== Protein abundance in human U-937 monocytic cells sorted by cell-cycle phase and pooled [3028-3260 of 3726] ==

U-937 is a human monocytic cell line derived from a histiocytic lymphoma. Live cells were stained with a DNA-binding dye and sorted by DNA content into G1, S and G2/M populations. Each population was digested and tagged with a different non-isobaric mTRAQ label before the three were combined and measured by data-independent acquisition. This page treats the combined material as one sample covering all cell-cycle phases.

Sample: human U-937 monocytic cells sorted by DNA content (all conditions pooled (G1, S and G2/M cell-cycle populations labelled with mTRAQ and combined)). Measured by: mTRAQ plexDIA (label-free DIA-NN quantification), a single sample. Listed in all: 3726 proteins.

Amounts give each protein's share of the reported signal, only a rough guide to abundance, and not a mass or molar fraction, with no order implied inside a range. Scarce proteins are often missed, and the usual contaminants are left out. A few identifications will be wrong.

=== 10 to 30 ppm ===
  AAMDC, Mth938 domain-containing protein
  ABCD3, ATP-binding cassette sub-family D member 3
  ABHD12, Lysophosphatidylserine lipase ABHD12
  ACOT9, Acyl-coenzyme A thioesterase 9, mitochondrial
  ACYP1, Acylphosphatase-1
  ADAM10, Disintegrin and metalloproteinase domain-containing protein 10
  ADD1, Alpha-adducin
  AFG2A, ATPase family gene 2 protein homolog A
  AHCYL2, Adenosylhomocysteinase 3
  AKAP13, A-kinase anchor protein 13
  AKT1, RAC-alpha serine/threonine-protein kinase
  ALDH6A1, Methylmalonate-semialdehyde/malonate-semialdehyde dehydrogenase [acylating], mitochondrial
  ANKMY2, Ankyrin repeat and MYND domain-containing protein 2
  ANKRD11, Ankyrin repeat domain-containing protein 11
  ARFGAP1, ADP-ribosylation factor GTPase-activating protein 1
  ARFGEF1, Brefeldin A-inhibited guanine nucleotide-exchange protein 1
  ARFGEF2, Brefeldin A-inhibited guanine nucleotide-exchange protein 2
  ARGLU1, Arginine and glutamate-rich protein 1
  ARHGAP4, Rho GTPase-activating protein 4
  ARHGEF7, Rho guanine nucleotide exchange factor 7
  ARMC10, Armadillo repeat-containing protein 10
  ARMCX1, Armadillo repeat-containing X-linked protein 1
  ARSA, Arylsulfatase A
  ASCC2, Activating signal cointegrator 1 complex subunit 2
  ATP13A1, Endoplasmic reticulum transmembrane helix translocase
  AVEN, Cell death regulator Aven
  BCL2L1, Bcl-2-like protein 1
  BLM, RecQ-like DNA helicase BLM
  BMP2K, BMP-2-inducible protein kinase
  BRAT1, Integrator complex assembly factor BRAT1
  C11orf98, Uncharacterized protein C11orf98
  C5orf22, UPF0489 protein C5orf22
  CARM1, Histone-arginine methyltransferase CARM1
  CARNMT1, Carnosine N-methyltransferase
  CCDC88C, Protein Daple
  CCNB2, G2/mitotic-specific cyclin-B2
  CCNK, Cyclin-K
  CENPX, Centromere protein X
  CEP85, Centrosomal protein of 85 kDa
  CERT1, Ceramide transfer protein
  CHAF1B, Chromatin assembly factor 1 subunit B
  CHEK2, Serine/threonine-protein kinase Chk2
  CHMP1B, Charged multivesicular body protein 1b
  CHMP6, Charged multivesicular body protein 6
  CHMP7, Charged multivesicular body protein 7
  CIP2A, Protein CIP2A
  CKAP2L, Cytoskeleton-associated protein 2-like
  CLPTM1L, Lipid scramblase CLPTM1L
  CLU, Clusterin
  COMMD1, COMM domain-containing protein 1
  COX20, Cytochrome c oxidase assembly protein COX20, mitochondrial
  COX7A2L, Cytochrome c oxidase subunit 7A2-like, mitochondrial
  CRYZ, Quinone oxidoreductase
  CUSTOS, Protein CUSTOS
  CYC1, Cytochrome c1, heme protein, mitochondrial
  DCTD, Deoxycytidylate deaminase
  DCTN3, Dynactin subunit 3
  DCUN1D1, DCN1-like protein 1
  DDA1, DET1- and DDB1-associated protein 1
  DERA, Deoxyribose-phosphate aldolase
  DMXL2, DmX-like protein 2
  DNAJC19, Mitochondrial import inner membrane translocase subunit TIM14
  DOCK9, Dedicator of cytokinesis protein 9
  DPP7, Dipeptidyl peptidase 2
  DRAP1, Dr1-associated corepressor
  EIF4G3, Eukaryotic translation initiation factor 4 gamma 3
  EIPR1, EARP and GARP complex-interacting protein 1
  ELP5, Elongator complex protein 5
  EMC3, ER membrane protein complex subunit 3
  ENDOG, Endonuclease G, mitochondrial
  EZH2, Histone-lysine N-methyltransferase EZH2
  F11R, Junctional adhesion molecule A
  FADD, FAS-associated death domain protein
  FAHD2B/FAHD2A, Oxaloacetate tautomerase FAHD2B, mitochondrial
  FAM114A2, Protein FAM114A2
  FCER1G, High affinity immunoglobulin epsilon receptor subunit gamma
  FCGRT, IgG receptor FcRn large subunit p51
  FHL3, Four and a half LIM domains protein 3
  FNTA, Protein farnesyltransferase/geranylgeranyltransferase type-1 subunit alpha
  FYB1, FYN-binding protein 1
  GABPA, GA-binding protein alpha chain
  GOLGA8R, Golgin subfamily A member 8R
  GOLM1, Golgi membrane protein 1
  GOLPH3L, Golgi phosphoprotein 3-like
  GTF2H1, General transcription factor IIH subunit 1
  H6PD, GDH/6PGL endoplasmic bifunctional protein
  HAUS1, HAUS augmin-like complex subunit 1
  HAUS8, HAUS augmin-like complex subunit 8
  HAX1, HCLS1-associated protein X-1
  HDHD2, Haloacid dehalogenase-like hydrolase domain-containing protein 2
  HECTD3, E3 ubiquitin-protein ligase HECTD3
  HSPA13, Heat shock 70 kDa protein 13
  INTS5, Integrator complex subunit 5
  IQGAP3, Ras GTPase-activating-like protein IQGAP3
  LANCL1, Glutathione S-transferase LANCL1
  LARP7, La-related protein 7
  LCK, Tyrosine-protein kinase Lck
  LEMD3, Inner nuclear membrane protein Man1
  LIN7A/LIN7C, Protein lin-7 homolog A
  LRRC57, Leucine-rich repeat-containing protein 57
  LSS, Lanosterol synthase
  LUC7L, Putative RNA-binding protein Luc7-like 1
  LUZP1, Leucine zipper protein 1
  MAIP1, m-AAA protease-interacting protein 1, mitochondrial
  MAN2B2, Epididymis-specific alpha-mannosidase
  MANSC4, MANSC domain-containing protein 4
  MCU, Calcium uniporter protein, mitochondrial
  MEAF6, Chromatin modification-related protein MEAF6
  MECP2, Methyl-CpG-binding protein 2
  MED10, Mediator of RNA polymerase II transcription subunit 10
  MED20, Mediator of RNA polymerase II transcription subunit 20
  METTL14, N(6)-adenosine-methyltransferase non-catalytic subunit METTL14
  MFSD10, Major facilitator superfamily domain-containing protein 10
  MICOS13, MICOS complex subunit MIC13
  MOB4, MOB-like protein phocein
  MORF4L2, Mortality factor 4-like protein 2
  MRPL11, Large ribosomal subunit protein uL11m
  MRPL21, Large ribosomal subunit protein bL21m
  MRPL23, Large ribosomal subunit protein uL23m
  MRPL55, Large ribosomal subunit protein mL55
  MRPS18A, Large ribosomal subunit protein mL66
  MRPS26, Small ribosomal subunit protein mS26
  MRPS35, Small ribosomal subunit protein mS35
  MRRF, Ribosome-recycling factor, mitochondrial
  MTFP1, Mitochondrial fission process protein 1
  MTIF2, Translation initiation factor IF-2, mitochondrial
  MYO10, Unconventional myosin-X
  MYO9B, Unconventional myosin-IXb
  NACC1, Nucleus accumbens-associated protein 1
  NANP, N-acylneuraminate-9-phosphatase
  NAT1, Arylamine N-acetyltransferase 1
  NCF2, Neutrophil cytosol factor 2
  NDUFA2, NADH dehydrogenase [ubiquinone] 1 alpha subcomplex subunit 2
  NDUFS6, NADH dehydrogenase [ubiquinone] iron-sulfur protein 6, mitochondrial
  NDUFS8, NADH dehydrogenase [ubiquinone] iron-sulfur protein 8, mitochondrial
  NDUFV1, NADH dehydrogenase [ubiquinone] flavoprotein 1, mitochondrial
  NEGR1, Neuronal growth regulator 1
  NELFB, Negative elongation factor B
  NGDN, Neuroguidin
  NKTR, NK-tumor recognition protein
  NOC2L, Nucleolar complex protein 2 homolog
  NOC4L, Nucleolar complex protein 4 homolog
  NOP53, Ribosome biogenesis protein NOP53
  NRF1, Nuclear respiratory factor 1
  NUP58, Nucleoporin p58/p45
  ORC3, Origin recognition complex subunit 3
  OXA1L, Mitochondrial inner membrane protein OXA1L
  PAAF1, Proteasomal ATPase-associated factor 1
  PAIP1, Polyadenylate-binding protein-interacting protein 1
  PAK1IP1, p21-activated protein kinase-interacting protein 1
  PAXX, Protein PAXX
  PCBD1, Pterin-4-alpha-carbinolamine dehydratase
  PDCD10, Programmed cell death protein 10
  PDLIM7, PDZ and LIM domain protein 7
  PGRMC2, Membrane-associated progesterone receptor component 2
  PHF21A, PHD finger protein 21A
  PIGK, GPI-anchor transamidase
  PLAU, Urokinase-type plasminogen activator
  PLEKHF1, Pleckstrin homology domain-containing family F member 1
  POLR1A, DNA-directed RNA polymerase I subunit RPA1
  POLR2D, DNA-directed RNA polymerase II subunit RPB4
  PPP2R5D, Serine/threonine-protein phosphatase 2A 56 kDa regulatory subunit delta isoform
  PRPF38B, Pre-mRNA-splicing factor 38B
  PSMB9, Proteasome subunit beta type-9
  PSPH, Phosphoserine phosphatase
  PTBP3, Polypyrimidine tract-binding protein 3
  PTPN2, Tyrosine-protein phosphatase non-receptor type 2
  PTPN23, Tyrosine-protein phosphatase non-receptor type 23
  PTPRE, Receptor-type tyrosine-protein phosphatase epsilon
  QKI, KH domain-containing RNA-binding protein QKI
  QNG1, Queuosine 5'-phosphate N-glycosylase/hydrolase
  RAB20, Ras-related protein Rab-20
  RABL3, Rab-like protein 3
  RABL6, Rab-like protein 6
  RBM19, Probable RNA-binding protein 19
  RFC3, Replication factor C subunit 3
  RGS19, Regulator of G-protein signaling 19
  RIOK2, Serine/threonine-protein kinase RIO2
  RMND5A, E3 ubiquitin-protein transferase RMND5A
  RPL26L1, Ribosomal protein uL24-like
  RPP14, Ribonuclease P protein subunit p14
  RPP40, Ribonuclease P protein subunit p40
  RPS6KA3, Ribosomal protein S6 kinase alpha-3
  RRAGA, Ras-related GTP-binding protein A
  RSBN1L, Lysine-specific demethylase RSBN1L
  SDF2, Stromal cell-derived factor 2
  SEC62, Translocation protein SEC62
  SEL1L, Protein sel-1 homolog 1
  SEPTIN3, Neuronal-specific septin-3
  SLC38A10, Solute carrier family 38 member 10
  SLC43A3, Equilibrative nucleobase transporter 1
  SMARCA2/SMARCA4, SWI/SNF-related matrix-associated actin-dependent regulator of chromatin subfamily A member 2
  SNAP29, Synaptosomal-associated protein 29
  SNAPIN, SNARE-associated protein Snapin
  SPC25, Kinetochore protein Spc25
  SPG21, Maspardin
  SPTLC1, Serine palmitoyltransferase 1
  SRGAP2/SRGAP2C/SRGAP2B, SLIT-ROBO Rho GTPase-activating protein 2
  SRPRA, Signal recognition particle receptor subunit alpha
  STAM, Signal transducing adapter molecule 1
  STAM2, Signal transducing adapter molecule 2
  STEAP3, Metalloreductase STEAP3
  STRIP1, Striatin-interacting protein 1
  STRN4, Striatin-4
  STXBP3, Syntaxin-binding protein 3
  SUGP2, SURP and G-patch domain-containing protein 2
  SUPT4H1, Transcription elongation factor SPT4
  SUPV3L1, ATP-dependent RNA helicase SUPV3L1, mitochondrial
  SZRD1, SUZ RNA-binding domain-containing
  TMA16, Translation machinery-associated protein 16
  TMEM126A, Transmembrane protein 126A
  TMEM43, Transmembrane protein 43
  TMEM87A, Transmembrane protein 87A
  TNFAIP8L2, Tumor necrosis factor alpha-induced protein 8-like protein 2
  TOLLIP, Toll-interacting protein
  TP53BP1, TP53-binding protein 1
  TRMT2A, tRNA (uracil-5-)-methyltransferase homolog A
  TSG101, Tumor susceptibility gene 101 protein
  TXNRD2, Thioredoxin reductase 2, mitochondrial
  UQCC2, Ubiquinol-cytochrome c reductase complex assembly factor 2
  VMA21, Vacuolar ATPase assembly integral membrane protein VMA21
  VPS13C, Intermembrane lipid transfer protein VPS13C
  WAPL, Wings apart-like protein homolog
  WRAP53, Telomerase Cajal body protein 1
  WRNIP1, ATPase WRNIP1
  XPNPEP3, Xaa-Pro aminopeptidase 3
  YIPF5, Protein YIPF5
  ZC3H8, Zinc finger CCCH domain-containing protein 8
  ZEB2, Zinc finger E-box-binding homeobox 2
  ZFAND2B, AN1-type zinc finger protein 2B
  ZNF428, Zinc finger protein 428
  ZNF830, Zinc finger protein 830
  ZWILCH, Protein zwilch homolog